== Protein FLOWERING LOCUS T (FT), Arabidopsis thaliana [Q9SXZ2] ==

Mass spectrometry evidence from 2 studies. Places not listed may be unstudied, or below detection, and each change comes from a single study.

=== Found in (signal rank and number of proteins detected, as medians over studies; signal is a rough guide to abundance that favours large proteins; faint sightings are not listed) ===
  seed	no. 2500 of 7800 (1 study)

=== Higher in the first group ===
  carbon starvation vs control with carbon, in atg8 nine-gene mutant — Arabidopsis thaliana plants — quantified only in atg8 carbon starvation (n=4)

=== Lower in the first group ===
  nitrogen starvation vs control with nitrogen — Arabidopsis thaliana Col-0 plants — 4-fold (n=4)